myo2 – Myosin type-2 heavy chain 1 in Schizosaccharomyces pombe

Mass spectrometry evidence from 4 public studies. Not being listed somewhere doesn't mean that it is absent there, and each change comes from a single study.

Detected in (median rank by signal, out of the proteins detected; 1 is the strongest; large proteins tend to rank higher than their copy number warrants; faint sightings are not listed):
• cultured cells [rank 1500 of 2400 (3 studies, 1300 to 1600)]

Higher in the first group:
• Schizosaccharomyces pombe whole-cell lysates | phosphate-free medium for 4 h vs before starvation | 1.3×
• Schizosaccharomyces pombe whole-cell lysates | phosphate-free medium for 8 h vs before starvation | 1.4×
• Schizosaccharomyces pombe whole-cell lysates | phosphate-free medium for 12 h vs before starvation | 1.4×